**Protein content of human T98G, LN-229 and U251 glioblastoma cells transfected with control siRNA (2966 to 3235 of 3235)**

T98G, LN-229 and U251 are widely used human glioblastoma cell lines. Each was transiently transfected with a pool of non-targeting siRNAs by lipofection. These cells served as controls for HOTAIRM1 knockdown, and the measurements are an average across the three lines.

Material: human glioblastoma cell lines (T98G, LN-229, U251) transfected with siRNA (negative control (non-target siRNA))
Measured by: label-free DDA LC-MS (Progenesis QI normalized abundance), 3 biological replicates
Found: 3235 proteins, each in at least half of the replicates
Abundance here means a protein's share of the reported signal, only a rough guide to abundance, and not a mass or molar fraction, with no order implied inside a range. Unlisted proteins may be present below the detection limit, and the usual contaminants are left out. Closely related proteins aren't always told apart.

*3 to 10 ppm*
Gene	Protein
AGRN	Agrin
AHNAK2	Protein AHNAK2
ANKHD1	Ankyrin repeat and KH domain-containing protein 1
ATP6V1F	V-type proton ATPase subunit F
ATRX	Transcriptional regulator ATRX
CANT1	Soluble calcium-activated nucleotidase 1
CASP4	Caspase-4
CD2AP	CD2-associated protein
CDH11	Cadherin-11
CEBPZ	CCAAT/enhancer-binding protein zeta
CHCHD2P9	Putative coiled-coil-helix-coiled-coil-helix domain-containing protein CHCHD2P9, mitochondrial
CORO2B	Coronin-2B
CORO7	Coronin-7
CRYBG1	Beta/gamma crystallin domain-containing protein 1
CUL5	Cullin-5
DAGLB	Diacylglycerol lipase-beta
DHX36	ATP-dependent DNA/RNA helicase DHX36
EIPR1	EARP and GARP complex-interacting protein 1
ELP1	Elongator complex protein 1
EPN1	Epsin-1
FAM114A2	Protein FAM114A2
FANCI	Fanconi anemia group I protein
FHIP2A	FHF complex subunit HOOK interacting protein 2A
FOXRED1	FAD-dependent oxidoreductase domain-containing protein 1
FUCA2	Plasma alpha-L-fucosidase
GABARAP	Gamma-aminobutyric acid receptor-associated protein
GABARAPL2	Gamma-aminobutyric acid receptor-associated protein-like 2
GPT2	Alanine aminotransferase 2
HECTD1	E3 ubiquitin-protein ligase HECTD1
HOOK3	Protein Hook homolog 3
IPO8	Importin-8
ITGA4	Integrin alpha-4
KIF5A	Kinesin heavy chain isoform 5A
LPP	Lipoma-preferred partner
LRRC1	Leucine-rich repeat-containing protein 1
MAP1S	Microtubule-associated protein 1S
MFN1	Mitofusin-1
MIER1/AACS	Mesoderm induction early response protein 1
MPHOSPH8	M-phase phosphoprotein 8
MPZ	Myelin protein P0
MSTO1	Protein misato homolog 1
MTFR1L	Mitochondrial fission regulator 1-like
NCKIPSD	NCK-interacting protein with SH3 domain
NELFA	Negative elongation factor A
NR2F1/NR2F2	COUP transcription factor 1
ORC2	Origin recognition complex subunit 2
ORC4	Origin recognition complex subunit 4
OSGEP	tRNA N6-adenosine threonylcarbamoyltransferase
PDCD11	Protein RRP5 homolog
PIK3R4	Phosphoinositide 3-kinase regulatory subunit 4
PLAU	Urokinase-type plasminogen activator
PMVK	Phosphomevalonate kinase
POLR1B	DNA-directed RNA polymerase I subunit RPA2
PPP2R5C/PPP2R5D	Serine/threonine-protein phosphatase 2A 56 kDa regulatory subunit gamma isoform
QRSL1	Glutamyl-tRNA(Gln) amidotransferase subunit A, mitochondrial
QTRT1	Queuine tRNA-ribosyltransferase catalytic subunit 1
RANBP6	Ran-binding protein 6
RCE1	CAAX prenyl protease 2
RFT1	Man(5)GlcNAc(2)-PP-dolichol translocation protein RFT1
RNGTT	mRNA-capping enzyme
RPP40	Ribonuclease P protein subunit p40
RRP1	Ribosomal RNA processing protein 1 homolog A
SAAL1	Protein SAAL1
SARM1	NAD(+) hydrolase SARM1
SGPL1	Sphingosine-1-phosphate lyase 1
SKIC3	Superkiller complex protein 3
SLC14A1	Urea transporter 1
SMC6	Structural maintenance of chromosomes protein 6
SQLE	Squalene monooxygenase
ST3GAL1	CMP-N-acetylneuraminate-beta-galactosamide-alpha-2,3-sialyltransferase 1
STAT2	Signal transducer and activator of transcription 2
STXBP2	Syntaxin-binding protein 2
SUDS3	Sin3 histone deacetylase corepressor complex component SDS3
TBXAS1	Thromboxane-A synthase
TEX10	Testis-expressed protein 10
THG1L	Probable tRNA(His) guanylyltransferase
TMEM245	Transmembrane protein 245
TNPO2	Transportin-2
TOR3A	Torsin-3A
TRMT1L	tRNA (guanine(27)-N(2))-dimethyltransferase
TRMU	Mitochondrial tRNA-specific 2-thiouridylase 1
UBR5	E3 ubiquitin-protein ligase UBR5
UTP14A	U3 small nucleolar RNA-associated protein 14 homolog A
VWA8	von Willebrand factor A domain-containing protein 8
XPO4	Exportin-4
ZNF622	Cytoplasmic 60S subunit biogenesis factor ZNF622
ZNF638	Zinc finger protein 638
ZPR1	Zinc finger protein ZPR1

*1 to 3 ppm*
Gene name	Description
AFG2B	ATPase family gene 2 protein homolog B
AMIGO2	Amphoterin-induced protein 2
ANKLE2	Ankyrin repeat and LEM domain-containing protein 2
ANKRD52	Serine/threonine-protein phosphatase 6 regulatory ankyrin repeat subunit C
ANTXR2	Anthrax toxin receptor 2
APPL1	DCC-interacting protein 13-alpha
ARFGAP2	ADP-ribosylation factor GTPase-activating protein 2
ARMC2	Armadillo repeat-containing protein 2
ARRB1	Beta-arrestin-1
ATP2B4	Plasma membrane calcium-transporting ATPase 4
ATXN2	Ataxin-2
BAG5	BAG family molecular chaperone regulator 5
C2CD2	C2 domain-containing protein 2
CAMK1	Calcium/calmodulin-dependent protein kinase type 1
CAMK2D/CAMK2A	Calcium/calmodulin-dependent protein kinase type II subunit delta
CASP8	Caspase-8
CDC16	Cell division cycle protein 16 homolog
CDK5RAP1	Mitochondrial tRNA methylthiotransferase CDK5RAP1
CHD1/CHD2	Chromodomain-helicase-DNA-binding protein 1
CHUK	Inhibitor of nuclear factor kappa-B kinase subunit alpha
CIT	Citron Rho-interacting kinase
COIL	Coilin
COL11A1	Collagen alpha-1(XI) chain
CTDSPL2	CTD small phosphatase-like protein 2
DFFA	DNA fragmentation factor subunit alpha
DGLUCY	D-glutamate cyclase, mitochondrial
DHX8	ATP-dependent RNA helicase DHX8
DIP2B	Disco-interacting protein 2 homolog B
DYNLT1	Dynein light chain Tctex-type 1
ECD	Protein ecdysoneless homolog
EPN2/EPN3	Epsin-2
ERG28	Ergosterol biosynthetic protein 28 homolog
EXT2	Exostosin-2
FLAD1	FAD synthase
FRYL	Protein furry homolog-like
GATB	Glutamyl-tRNA(Gln) amidotransferase subunit B, mitochondrial
GFER	FAD-linked sulfhydryl oxidase ALR
GGT5	Glutathione hydrolase 5 proenzyme
GPAT4	Glycerol-3-phosphate acyltransferase 4
GPM6A	Neuronal membrane glycoprotein M6-a
GRAMD1A	Protein Aster-A
GTF2H1	General transcription factor IIH subunit 1
HDAC6	Protein deacetylase HDAC6
HIP1R	Huntingtin-interacting protein 1-related protein
IBA57	Iron-sulfur cluster assembly factor IBA57, mitochondrial
IFRD1	Interferon-related developmental regulator 1
INPPL1	Phosphatidylinositol 3,4,5-trisphosphate 5-phosphatase 2
INTS6	Integrator complex subunit 6
IQGAP2	Ras GTPase-activating-like protein IQGAP2
ITPK1	Inositol-tetrakisphosphate 1-kinase
ITPRID2	Protein ITPRID2
JUP	Junction plakoglobin
KCMF1	E3 ubiquitin-protein ligase KCMF1
KIF15	Kinesin-like protein KIF15
KIF4A	Chromosome-associated kinesin KIF4A
KIFC1	Kinesin-like protein KIFC1
L1CAM	Neural cell adhesion molecule L1
LONP2	Lon protease homolog 2, peroxisomal
LRRC58	Leucine-rich repeat-containing protein 58
MECR	Enoyl-[acyl-carrier-protein] reductase, mitochondrial
MED14	Mediator of RNA polymerase II transcription subunit 14
MED17	Mediator of RNA polymerase II transcription subunit 17
MED23	Mediator of RNA polymerase II transcription subunit 23
MID1	E3 ubiquitin-protein ligase Midline-1
MLH1	DNA mismatch repair protein Mlh1
MRI1	Methylthioribose-1-phosphate isomerase
MRPS11	Small ribosomal subunit protein uS11m
MTERF3	Transcription termination factor 3, mitochondrial
MYO5A	Unconventional myosin-Va
NAA35	N-alpha-acetyltransferase 35, NatC auxiliary subunit
NCAPH2	Condensin-2 complex subunit H2
NEFL	Neurofilament light polypeptide
NOTCH2	Neurogenic locus notch homolog protein 2
NPTX1	Neuronal pentraxin-1
NUDT16	U8 snoRNA-decapping enzyme
NUP210	Nuclear pore membrane glycoprotein 210
OPTN	Optineurin
OSBPL10	Oxysterol-binding protein-related protein 10
OSMR	Oncostatin-M-specific receptor subunit beta
PALS1	Protein PALS1
PDE1C	Dual specificity calcium/calmodulin-dependent 3',5'-cyclic nucleotide phosphodiesterase 1C
PEA15	Astrocytic phosphoprotein PEA-15
PI4KA	Phosphatidylinositol 4-kinase alpha
PKMYT1	Membrane-associated tyrosine- and threonine-specific cdc2-inhibitory kinase
PKN1	Serine/threonine-protein kinase N1
POLRMT	DNA-directed RNA polymerase, mitochondrial
PPHLN1	Periphilin-1
PRC1	Protein regulator of cytokinesis 1
PRKCD	Protein kinase C delta type
PRMT3/MTX3	Protein arginine N-methyltransferase 3
PTCD1	Pentatricopeptide repeat-containing protein 1, mitochondrial
PTX3	Pentraxin-related protein PTX3
RAB9A	Ras-related protein Rab-9A
RAD23A	UV excision repair protein RAD23 homolog A
RFX1	MHC class II regulatory factor RFX1
RIN1	Ras and Rab interactor 1
RPIA	Ribose-5-phosphate isomerase
RPS6KA1/RPS6KA2/MASTL	Ribosomal protein S6 kinase alpha-1
RPTOR	Regulatory-associated protein of mTOR
RPUSD3	Mitochondrial mRNA pseudouridine synthase RPUSD3
RRN3/RRN3P2	RNA polymerase I-specific transcription initiation factor RRN3
SAMD4B	Protein Smaug homolog 2
SELENOO	Protein adenylyltransferase SelO, mitochondrial
SGF29	SAGA-associated factor 29
SLC25A17	Peroxisomal membrane protein PMP34
SMARCA4	SWI/SNF-related matrix-associated actin-dependent regulator of chromatin subfamily A member 4
SRR	Serine racemase
STARD9/KIF16B/KIF13B	StAR-related lipid transfer protein 9
STEAP2	Metalloreductase STEAP2
SUGP1	SURP and G-patch domain-containing protein 1
SVIL	Supervillin
TASOR	Protein TASOR
TAX1BP1	Tax1-binding protein 1
TELO2	Telomere length regulation protein TEL2 homolog
TERF2	Telomeric repeat-binding factor 2
TFIP11	Tuftelin-interacting protein 11
THUMPD3	tRNA (guanine(6)-N(2))-methyltransferase THUMP3
TIGAR	Fructose-2,6-bisphosphatase TIGAR
TIMMDC1	Complex I assembly factor TIMMDC1, mitochondrial
TMF1	TATA element modulatory factor
TNFAIP8	Tumor necrosis factor alpha-induced protein 8
TPD52	Tumor protein D52
TRMT1	tRNA (guanine(26)-N(2))-dimethyltransferase
TRRAP	Transformation/transcription domain-associated protein
TTI2	TELO2-interacting protein 2
URB1	Nucleolar pre-ribosomal-associated protein 1
UTP25	U3 small nucleolar RNA-associated protein 25 homolog
VPS11	Vacuolar protein sorting-associated protein 11 homolog
VPS25	Vacuolar protein-sorting-associated protein 25
VPS35L	VPS35 endosomal protein-sorting factor-like
VPS41	Vacuolar protein sorting-associated protein 41 homolog
WAC	WW domain-containing adapter protein with coiled-coil
YEATS2	YEATS domain-containing protein 2

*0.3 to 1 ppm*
Gene	Protein name
ANK3	Ankyrin-3
ARFGEF1	Brefeldin A-inhibited guanine nucleotide-exchange protein 1
ATG5	Autophagy protein 5
CD74	HLA class II histocompatibility antigen gamma chain
CHTF18	Chromosome transmission fidelity protein 18 homolog
CKMT1A	Creatine kinase U-type, mitochondrial
DYSF	Dysferlin
ENDOG	Endonuclease G, mitochondrial
GFAP	Glial fibrillary acidic protein
GUF1	Translation factor GUF1, mitochondrial
LACTB2	Endoribonuclease LACTB2
LAMB3	Laminin subunit beta-3
MAGEC2	Melanoma-associated antigen C2
ME3	NADP-dependent malic enzyme, mitochondrial
MYO1D	Unconventional myosin-Id
NEDD4L	E3 ubiquitin-protein ligase NEDD4-like
NOMO1	BOS complex subunit NOMO1
NSMCE4A	Non-structural maintenance of chromosomes element 4 homolog A
OSBPL11	Oxysterol-binding protein-related protein 11
PEG10	Retrotransposon-derived protein PEG10
PLAT	Tissue-type plasminogen activator
PLCB4	1-phosphatidylinositol 4,5-bisphosphate phosphodiesterase beta-4
PSME4	Proteasome activator complex subunit 4
PTPRF	Receptor-type tyrosine-protein phosphatase F
SAMD9	Sterile alpha motif domain-containing protein 9
SEMA3A	Semaphorin-3A
SHTN1	Shootin-1
SOX10	Transcription factor SOX-10
TCP11L1	T-complex protein 11-like protein 1
TCTN3	Tectonic-3
TRIM24	Transcription intermediary factor 1-alpha
UBASH3B	Ubiquitin-associated and SH3 domain-containing protein B
URGCP	Up-regulator of cell proliferation
VAV2	Guanine nucleotide exchange factor VAV2
WWP2	NEDD4-like E3 ubiquitin-protein ligase WWP2
XPO6	Exportin-6
YRDC	Threonylcarbamoyl-AMP synthase
ZWILCH	Protein zwilch homolog

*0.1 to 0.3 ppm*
Gene	Protein
IQGAP3	Ras GTPase-activating-like protein IQGAP3
LCN2	Neutrophil gelatinase-associated lipocalin
LYAR	Cell growth-regulating nucleolar protein
MAGEA1	Melanoma-associated antigen 1
PAWR	PRKC apoptosis WT1 regulator protein
PFKFB3	6-phosphofructo-2-kinase/fructose-2,6-bisphosphatase 3
TLCD4	TLC domain-containing protein 4
TSPYL1	Testis-specific Y-encoded-like protein 1
VLDLR	Very low-density lipoprotein receptor

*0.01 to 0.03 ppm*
Gene	Protein name
MAGEA10	Melanoma-associated antigen 10

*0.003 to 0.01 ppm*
Gene	Protein
SPINT1	Kunitz-type protease inhibitor 1